## Pseudomonas putida PP_0852 – Transcriptional regulator, Cro/CI family

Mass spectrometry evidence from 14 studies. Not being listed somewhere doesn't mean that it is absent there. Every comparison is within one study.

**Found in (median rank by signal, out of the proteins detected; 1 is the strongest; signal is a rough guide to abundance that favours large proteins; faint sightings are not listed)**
cultured cells | rank 940 of 2000 (14 studies, middle half 870 to 1100)

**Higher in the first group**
Pseudomonas putida KT2440 wild-type strain cultures; glucose with acetate vs glucose alone: 1.5-fold (n=3)

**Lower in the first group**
Pseudomonas putida KT2440 wild-type cells carrying plasmid pTE518; 0.5 g/L isoprenol vs glucose: 3.5-fold (n=2)
Pseudomonas putida KT2440 wild-type cells carrying plasmid pTE518; 1 g/L isoprenol vs glucose: 3.4-fold (n=2)
Pseudomonas putida KT2440 wild-type cells carrying plasmid pTE518; 2 g/L isoprenol vs glucose: 3.1-fold (n=2)
Pseudomonas putida KT2440 engineered strain 2595; 24 h vs 8 h in deepwell plates: 4.3-fold (n=3); this study has 3 more such comparisons